Vitis vinifera VIT_14s0108g00010 – Mitochondrial outer membrane protein porin of 34 kDa

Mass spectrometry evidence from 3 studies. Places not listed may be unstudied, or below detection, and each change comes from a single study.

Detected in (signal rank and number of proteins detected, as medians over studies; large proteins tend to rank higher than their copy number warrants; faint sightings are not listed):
- leaf (Vitis vinifera with Grapevine red blotch virus): rank 140 of 3000 (1 study)
- leaf: rank 140 of 2900 (1 study)
- leaf petiole (Vitis vinifera with Grapevine red blotch virus): rank 200 of 4000 (1 study)
- leaf petiole: rank 210 of 3900 (1 study)
- young leaf: rank 220 of 2400 (1 study)
- young leaf (Vitis vinifera with Grapevine red blotch virus): rank 240 of 2400 (1 study)
- berry skin (Vitis vinifera with Vitis labrusca): rank 210 of 820 (1 study)
- berry mesocarp: rank 350 of 1400 (1 study)
- berry skin (Vitis vinifera with Vitis berlandieri with Vitis riparia): rank 330 of 1000 (1 study)
- berry skin: rank 330 of 1000 (1 study)